**mrp – Iron-sulfur cluster carrier protein, Pseudomonas putida**

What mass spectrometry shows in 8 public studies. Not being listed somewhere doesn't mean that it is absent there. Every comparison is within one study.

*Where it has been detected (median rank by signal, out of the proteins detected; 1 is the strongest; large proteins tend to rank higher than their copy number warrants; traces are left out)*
• cultured cells [rank 840 of 2100 (8 studies, middle half 770 to 920)]

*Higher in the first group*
• Pseudomonas putida KT2440 strain HGL0640 cultured in M9 glucose medium; isoprenol vs no isoprenol: 1.6× (n=3)
• Pseudomonas putida KT2440 CRISPRi strains engineered for isoprenol production; CRISPRi PP_0814+PP_0815+PP_1506 vs control strain: 1.6× (n=3)